== Homo sapiens CD163 Scavenger receptor cysteine-rich type 1 protein M130 [Q86VB7] ==

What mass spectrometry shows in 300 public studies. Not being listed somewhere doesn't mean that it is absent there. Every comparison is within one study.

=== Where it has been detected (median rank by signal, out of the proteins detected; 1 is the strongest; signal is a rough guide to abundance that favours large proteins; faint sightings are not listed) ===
* pleura	#110 of 5500 (1 study)
* synovial membrane	#160 of 7000 (1 study)
* lymph node perfusate	#180 of 1500 (1 study)
* vertebra	#410 of 5700 (1 study)
* iPSC-derived macrophages	#490 of 7200 (2 studies, 460 to 520)
* pelvis	#430 of 5400 (1 study)
* skull	#420 of 4200 (2 studies, 200 to 650)
* bronchoalveolar lavage fluid	#290 of 1800 (5 studies, 100 to 820)
* aortic valve	#440 of 3800 (1 study)
* sonicate fluid	#310 of 1900 (2 studies, 280 to 330)
* meninges	#380 of 2800 (2 studies, 370 to 400)
* Flp-In T-REx 293 cells	#680 of 8300 (1 study)
* synovial fluid	#180 of 490 (1 study)
* amniotic fluid	#340 of 1700 (2 studies, 320 to 360)
* dermal interstitial fluid	#300 of 1300 (1 study)
* dermis	#360 of 1500 (2 studies, 210 to 520)
* vertebral bone marrow	#260 of 760 (1 study)
* thoracic aorta	#780 of 6800 (1 study)
* circulating osteoprogenitor cells	#540 of 2900 (1 study)
* cerebrospinal fluid	#280 of 750 (25 studies, middle half 200 to 330)
* bronchoalveolar lavage fluid (Homo sapiens with Severe acute respiratory syndrome coronavirus 2)	#290 of 720 (1 study)
* vertebra bone marrow	#820 of 5400 (1 study)
* ovarian carcinoma	#740 of 4400 (1 study)
* breast	#860 of 5900 (3 studies, 740 to 1400)
* monocyte-derived macrophages	#830 of 5000 (6 studies, 170 to 4500)
* drain fluid	#470 of 1500 (1 study)
* metastatic tumor	#560 of 2100 (1 study)
* blood serum	#260 of 440 (3 studies, 250 to 280)
* carotid artery	#590 of 2200 (1 study)
* bile	#570 of 2000 (2 studies, 470 to 680)
* tumor interstitial fluid	#620 of 2200 (1 study)
* meningioma	#520 of 1600 (2 studies, 380 to 660)
* femoral artery	#790 of 3600 (1 study)
* Burkitt lymphoma tumor	#910 of 4900 (1 study)
* placental villi (Homo sapiens with Zika virus)	#740 of 3200 (1 study)
* wound fluid	#360 of 750 (1 study)
* placental villi	#760 of 3200 (1 study)
* blood plasma	#330 of 590 (13 studies, middle half 310 to 440)
* microglia	#1200 of 7200 (1 study)
* adrenal gland	#1200 of 6300 (3 studies, 760 to 4400)
* thyroid	#660 of 1900 (1 study)
* carotid atherosclerotic plaque	#1000 of 4400 (1 study)
* olfactory mucosa	#890 of 3300 (1 study)
* nasal mucosa	#980 of 4000 (1 study)
* macrophages	#940 of 3600 (2 studies, 72 to 1800)
* skull bone marrow	#1000 of 4300 (1 study)
* blood	#420 of 710 (1 study)
* epithelium overlying fibroblastic foci	#790 of 2500 (1 study)
* pancreatic tumor	#1100 of 5100 (4 studies, 250 to 1600)
* visceral adipose tissue	#790 of 2300 (3 studies, 490 to 900)
* pelvis bone marrow	#1200 of 5500 (1 study)
* surgical drain fluid	#690 of 1700 (1 study)
* ovarian tumor	#1400 of 7300 (3 studies, 940 to 1600)
* lung	#900 of 2900 (10 studies, middle half 730 to 1300)
* skin	#1000 of 3600 (8 studies, middle half 870 to 1300)
* saliva	#560 of 1000 (1 study)
* infrarenal aorta	#850 of 2300 (1 study)
* pancreatic stroma	#1300 of 5300 (1 study)
* melanoma	#1400 of 6100 (2 studies)
* aqueous humor	#560 of 940 (4 studies, 230 to 760)
* iPSC-derived microglia	#1300 of 4800 (4 studies, 180 to 2700)
* liver	#1300 of 4700 (17 studies, middle half 1100 to 1600)
* colon submucosa/wall	#1100 of 3000 (1 study)
* lung tumor	#1300 of 4700 (5 studies, 330 to 2500)
* bile duct	#1300 of 4600 (1 study)
* metastatic pancreatic ductal adenocarcinoma tumor	#1600 of 7000 (1 study)
* mitral valve	#850 of 1900 (2 studies, 480 to 1200)
* tumor	#1600 of 6200 (1 study)
* oral squamous cell carcinoma	#1300 of 4600 (1 study)
* subcutaneous adipose tissue	#1100 of 3100 (4 studies, 440 to 2300)
* heart left ventricle	#1500 of 5500 (3 studies, 880 to 3300)
* fibroblastic foci	#1100 of 2700 (1 study)
* urine	#970 of 2000 (5 studies, 580 to 1500)
* alveoli	#840 of 1400 (1 study)
* pancreatic tumor stroma	#980 of 1900 (1 study)
* glioblastoma	#1500 of 4300 (2 studies, 540 to 2400)
* colon	#1500 of 4300 (6 studies, 210 to 2900)
* choroid plexus organoids	#1800 of 6300 (1 study)
* right atrium	#1700 of 5200 (2 studies)
* craniopharyngioma	#1400 of 3600 (1 study)
* kidney cortex	#1600 of 4600 (2 studies, 1500 to 1800)
* oral squamous cell carcinoma tissue	#1000 of 1700 (1 study)
* liver metastasis	#2000 of 7000 (1 study)
* anus	#1200 of 2600 (1 study)
* appendix	#1100 of 2000 (1 study)
* myocardium	#1300 of 2800 (1 study)
* urinary bladder	#1700 of 4600 (1 study)
* breast tumor	#1700 of 4400 (2 studies, 1400 to 2100)
* esophagus	#2000 of 6000 (1 study)
* head and neck squamous cell carcinoma tumor	#2500 of 9200 (1 study)
* iris	#1400 of 2800 (1 study)
* colon mucosa	#1600 of 3700 (4 studies, 1000 to 1900)
* kidney	#1500 of 3200 (5 studies, 1000 to 3000)
* ileum	#1600 of 3500 (1 study)
* left atrium	#1900 of 5300 (1 study)
* spleen	#1500 of 3200 (1 study)
* mural thrombus	#1200 of 1700 (1 study)
* intestine	#1400 of 2200 (1 study)
* olfactory bulb	#1700 of 3300 (1 study)
* heart	#1900 of 4200 (1 study)
* interventricular septum	#2200 of 5400 (1 study)
* thrombus	#1500 of 2300 (1 study)
* bone marrow plasma cells	#2200 of 4900 (2 studies, 2100 to 2300)
* adrenal medulla	#1500 of 2400 (1 study)
* pancreatic neuroendocrine neoplasm	#2600 of 7000 (1 study)
* intermediate monocytes	#2000 of 4100 (1 study)
* rectal cancer	#2000 of 4000 (1 study)
* AML blasts	#2500 of 5800 (2 studies, 2300 to 2700)
* right atrial appendage	#2100 of 3900 (1 study)
* right ventricle myocardium	#1700 of 2600 (1 study)
* colorectal tumor	#2100 of 3600 (4 studies, 1300 to 2200)
* muscle-tendon tissue	#1900 of 3000 (1 study)
* white matter	#3000 of 6900 (1 study)
* hippocampus	#2600 of 5300 (1 study)
* monocytes	#2100 of 3400 (2 studies, 1900 to 2300)
* left ventricle	#2700 of 5600 (4 studies, 2200 to 3300)
* glioblastoma tumor	#2100 of 3100 (1 study)
* honeycomb cyst airway	#2200 of 3500 (1 study)
* exocrine pancreas parenchyma	#2900 of 5900 (1 study)
* brainstem	#2400 of 4000 (1 study)
* skeletal muscle	#2600 of 4900 (2 studies, 2100 to 3100)
* CA1 region of hippocampus	#2800 of 5300 (1 study)
* peripheral blood AML blasts	#2900 of 5500 (1 study)
* exocrine pancreas	#3200 of 6700 (1 study)
* thyroid gland	#2500 of 4000 (1 study)
* liver spheroids	#3000 of 5900 (1 study)
* mesenchymal stem cells	#3300 of 6800 (1 study)
* paraganglioma	#2300 of 3500 (1 study)
* kidney tubulointerstitium	#3400 of 6800 (1 study)
* high-grade glioma	#2900 of 4600 (1 study)
* entorhinal cortex	#3000 of 4800 (1 study)
* peripheral blood mononuclear cells	#3400 of 6100 (2 studies)
* lymphoma cell lines	#4200 of 9100 (1 study)
* medulloblastoma	#4000 of 7700 (2 studies, 2900 to 5100)
* peripheral blood leukemia cells	#3500 of 5600 (2 studies, 3200 to 3700)
* blood neutrophils	#3300 of 5000 (1 study)
* THP-1 macrophages (Homo sapiens with Vaccinia virus)	#4100 of 7200 (1 study)
* tonsil	#3500 of 5000 (1 study)
* soleus muscle	#3800 of 5800 (1 study)
* THP-1 macrophages	#3700 of 5600 (3 studies, 1900 to 3900)
* jejunal mucosa	#4300 of 6400 (1 study)
* medulloblastoma tumor	#5200 of 8300 (1 study)

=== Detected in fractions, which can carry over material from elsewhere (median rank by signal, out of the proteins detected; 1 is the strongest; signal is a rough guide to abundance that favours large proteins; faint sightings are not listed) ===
* appendix, lysosome-enriched fraction	#90 of 2100 (1 study)
* circulating angiogenic cells, culture medium	#69 of 1100 (1 study)
* monocyte-derived macrophages, cell surface	#67 of 890 (1 study)
* bronchoalveolar lavage fluid, depleted of abundant proteins	#80 of 1200 (2 studies, 51 to 110)
* CD14+ monocytes, cell surface	#52 of 500 (1 study)
* amniotic fluid, depleted of abundant proteins (Homo sapiens with Human cytomegalovirus)	#100 of 960 (1 study)
* cerebrospinal fluid, depleted of abundant proteins	#140 of 1500 (2 studies, 100 to 190)
* synovial fluid, depleted of abundant proteins	#76 of 350 (1 study)
* bone marrow, extracellular vesicles	#130 of 950 (1 study)
* blood serum, depleted of abundant proteins	#160 of 1100 (2 studies, 130 to 200)
* monocytes, cell surface	#120 of 500 (1 study)
* ascites, depleted of abundant proteins	#110 of 420 (1 study)
* aorta, heparin cation exchange peak	#230 of 1900 (1 study)
* blood, depleted of abundant proteins	#150 of 710 (1 study)
* plasma cells, cell surface	#340 of 3500 (1 study)
* ascites, extracellular vesicles	#360 of 2900 (1 study)
* metastatic melanoma tissue, extracellular vesicles	#550 of 6000 (1 study)
* blood plasma, depleted of abundant proteins	#230 of 1000 (9 studies, middle half 130 to 230)
* breast adipose tissue, extracellular vesicles	#350 of 2300 (1 study)
* cerebrospinal fluid, extracellular vesicles	#260 of 1300 (1 study)
* lung, extracellular vesicles	#350 of 1800 (1 study)
* liver, microsomes	#720 of 3800 (1 study)
* aorta, whole extract	#530 of 2000 (1 study)
* white matter, extracellular vesicles	#760 of 3500 (1 study)
* cerebral cortex, microvessels	#1700 of 6100 (1 study)

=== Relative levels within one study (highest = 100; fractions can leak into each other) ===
* fractions of aorta: heparin cation exchange peak 100, whole extract 20, anion exchange late peak 13

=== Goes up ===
* human acute myeloid leukaemia cells; TGS1 knockdown vs control shRNA: quantified only in TGS1 knockdown (n=3)
* ascending colon biopsies from pediatric patients; Crohn's disease affected area vs control: 4.7× (n=32)
* blood plasma of adult humans depleted of 14 abundant proteins; dilated cardiomyopathy vs healthy controls: quantified only in DCM (n=25)
* serum from human adults; ARDS vs healthy controls: 3.9× (n=5)
* engineered cardiac microtissues from human embryonic stem cell-derived cardiomyocytes and fibroblasts; hESC-macrophage engraftment vs no macrophages, day 3: 5.4× (n=7)
* human carotid artery tissue; atheromatous plaque vs healthy artery: quantified only in Atheroma (n=5)
* adipocytes differentiated in culture from stromal vascular fraction cells of human subcutaneous adipose tissue; rosiglitazone vs solvent control: 1.9× (n=7)
* frontal cortex tissue homogenates from human donors; Alzheimer's disease (Braak 4-6) vs non-demented controls (Braak 0-3): 1.6× (n=30)
* human iPSC-derived microglia-like cells; 1000 nM PTN vs untreated: 2× (n=4)
* RIPA-soluble protein fraction of human liver tissue; severe alcohol-related hepatitis vs healthy liver: 2.7× (n=11)
* RIPA-soluble protein fraction of human liver tissue; severe alcohol-related hepatitis vs alcohol-related cirrhosis: 2.2× (n=12)
* RIPA-insoluble protein fraction of human liver tissue; severe alcohol-related hepatitis vs healthy liver: 1.9× (n=11)
* RIPA-insoluble protein fraction of human liver tissue; severe alcohol-related hepatitis vs alcohol-related cirrhosis: 2.3× (n=11)
* primary human monocyte-derived macrophages differentiated in vitro from blood CD14+ monocytes; M2c (M-CSF, then IL-10) vs M1 (GM-CSF, then LPS and IFN-γ): 46× (n=4)
* human monocyte-derived M1 macrophages (M-CSF differentiated, then LPS and IFN-γ for 2 days); extracellular ORF8 (48 h) vs mock: 2× (n=3)
* monocyte-derived myeloid cells from healthy human blood donors; CAF-induced MDSC vs immature dendritic cells: quantified only in CAF-induced MDSC (n=3)
* formalin-fixed paraffin-embedded pancreas tissue from people; pancreatoblastoma vs normal: 2.9× (n=9)
* formalin-fixed paraffin-embedded pancreas tissue from people; pancreatic ductal adenocarcinoma vs normal: 2.7× (n=9)
* PMA-differentiated human THP-1 macrophages vs human THP-1 cells; PMA-differentiated M0 macrophages vs undifferentiated THP-1 monocytes: quantified only in M0 (n=3)
* PMA-differentiated human THP-1 macrophages; fucoidan (50 µg/ml) vs no fucoidan, both M1-like polarized: 1.5× (n=3)
* tumour interstitial fluid from human skin tumour biopsies; squamous cell carcinoma vs basal cell carcinoma: 2.2× (n=7)
* chromatin fraction of human U2OS cells; H2O2 (60 min) vs untreated: 1.9× (n=4)
* urine of people in living kidney transplantation; recipients 1 year after transplantation vs donors before transplantation: 1.8× (n=4)
* visceral abdominal adipose tissue of adults; severe obesity vs non-obese controls: 1.8× (n=16)

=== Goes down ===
* adrenal gland tissue from children; adrenocortical tumour vs normal adrenal tissue: 2.2× (n=32)
* albumin-depleted amniotic fluid from pregnant women; about 31-33 weeks vs about 20 weeks of gestation: 1.9× (n=7)
* albumin-depleted amniotic fluid from pregnant women; about 31-33 weeks vs about 26 weeks of gestation: 1.5× (n=7)
* human ASC/TERT1 adipose-derived mesenchymal stem cells carrying an empty vector; osteogenic induction for 14 days vs growth medium (day 0), mock control cells: 4.4× (n=3)
* human ASC/TERT1 adipose-derived mesenchymal stem cells carrying a control shRNA vector; osteogenic induction for 14 days vs growth medium (day 0), control shRNA cells: 3.7× (n=3)
* serum of patients with chronic hepatitis B; 260 weeks of antiviral treatment vs baseline: 1.5× (n=38)
* surgically resected breast tissue from patients with triple-negative breast cancer; triple-negative breast tumor vs matched adjacent non-tumor tissue: 1.9× (n=9)
* human carotid artery tissue; complicated lesion vs atheromatous plaque: quantified only in Atheroma (n=5)
* cerebrospinal fluid from human donors; 0.1% blood spike-in vs no blood: 3.1× (n=4)
* extracellular vesicles isolated from the interstitium of human colon tissue; colon tumour vs non-tumour mucosa: 1.9× (n=10)
* postoperative abdominal drain fluid of patients after gastrointestinal surgery, postoperative day 2; leakage vs no leakage on postoperative day 2: 1.7× (n=14)
* left ventricular myocardium of adult women; non-peripartum cardiomyopathy vs healthy donors: 2.4× (n=4)
* liver tissue from patients with hepatocellular carcinoma; hepatocellular carcinoma tumor vs adjacent non-tumor tissue: 3.3× (n=124)
* liver tissue of hepatocellular carcinoma patients; hepatocellular carcinoma tumor vs matched adjacent non-tumor tissue: 2.1× (n=8)
* immune cell-depleted cell pellets (tumor, hepatocyte and stromal cells) from liver tissue of patients with hepatocellular carcinoma; hepatocellular carcinoma tumor vs adjacent non-tumorous liver: 1.9× (n=29)
* surface proteins of human monocyte-derived macrophages differentiated in culture from CD14+ blood monocytes; interferon gamma (M1 polarisation) vs M-CSF-only control: 7.8× (n=2)
* surface proteins of human monocyte-derived macrophages differentiated in culture from CD14+ blood monocytes; interleukin-4 (M2a polarisation) vs M-CSF-only control: 6.7× (n=2)
* right ventricular myocardium of human hearts; HFrEF with right ventricular dysfunction vs non-failing donor hearts: 2× (n=10)
* formalin-fixed paraffin-embedded soft tissue sarcoma tumours from patients; leiomyosarcoma vs undifferentiated pleomorphic sarcoma: 2.6× (n=10)
* formalin-fixed paraffin-embedded soft tissue sarcoma tumours from patients; synovial sarcoma vs undifferentiated pleomorphic sarcoma: 5.4× (n=8)
* sonicate fluid from arthroplasty components removed at revision surgery from people; periprosthetic joint infection vs non-infectious arthroplasty failure: 2.5× (n=24)
* PMA-differentiated human THP-1 macrophages; MVA infection (12 h) vs mock-infected (12 h): 1.8× (n=2)
* PMA-differentiated human THP-1 macrophages; MVA infection with cytosine arabinoside (12 h) vs mock-infected (12 h): 2.1× (n=2)
* PMA-differentiated human THP-1 macrophages; M2-like polarization (IL-4 + IL-13) vs M0 macrophages: 1.5× (n=3)

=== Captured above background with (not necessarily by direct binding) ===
* anti-galectin-9 immunoprecipitates from human monocyte-derived dendritic cells vs anti-IgG isotype control immunoprecipitates from human monocyte-derived dendritic cells; galectin-9 IP vs isotype IgG IP: quantified only in Gal9 IP (n=3)

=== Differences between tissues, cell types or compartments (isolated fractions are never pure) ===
* guanidine-HCl extracts of thoracic aortic aneurysm tissue from patients; heparin cation exchange peak vs protein extract: 4.2× higher (n=4)
* extracellular vesicles isolated by density gradient from postmortem brain tissue of individuals with Alzheimer's disease; density fraction 4 (endo-lysosomal-enriched EVs) vs fraction 1 (plasma membrane-enriched EVs): 2.5× higher (n=8)
* extracellular vesicles isolated by density gradient from postmortem brain tissue of individuals with Alzheimer's disease; density fraction 7 (mitochondria-enriched EVs) vs fraction 4 (endo-lysosomal-enriched EVs): 2.5× lower (n=8)
* archival FFPE triple-negative breast cancer tissue, laser-microdissected cellular neighborhoods; immune-enriched vs tumor-enriched cellular neighborhood: quantified only in immune-enriched (n=4)
* cortical brain tissue of healthy adult humans; isolated cerebral vessels vs bulk cortical tissue: 6.4× higher (n=4)
* Homo sapiens; islets vs exocrine tissue, non-pregnant: 3.1× lower (n=6)
* Homo sapiens; stroma vs tumor epithelium: 3.4× higher (n=15)
* Homo sapiens; skull vs vertebra: 1.8× lower (n=15)
* Homo sapiens; synovial fluid vs blood plasma: 4.8× higher (n=9)

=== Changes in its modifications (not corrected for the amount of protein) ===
* S1084 phosphorylation (Q86VB7): left ventricle myocardium of adult humans; advanced heart failure vs non-failing control: 2.1× lower (n=8)